Chlorocebus sabaeus PCLAF (PCNA-associated factor) [A0A0D9RJ88]

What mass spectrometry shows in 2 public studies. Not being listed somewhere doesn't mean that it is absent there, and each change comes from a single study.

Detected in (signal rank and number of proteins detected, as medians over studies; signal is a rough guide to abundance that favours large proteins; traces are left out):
• Vero E6 cells [no. 2300 of 6100 (1 study)]
• COS-7 cells [no. 3500 of 7900 (1 study)]
• Vero E6 cells (Chlorocebus sabaeus with Severe acute respiratory syndrome coronavirus 2) [no. 4200 of 6100 (1 study)]

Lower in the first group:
• SARS-CoV-2 infection (24 h) vs mock, in Vero E6 African green monkey kidney cells: 2.2-fold (n=3)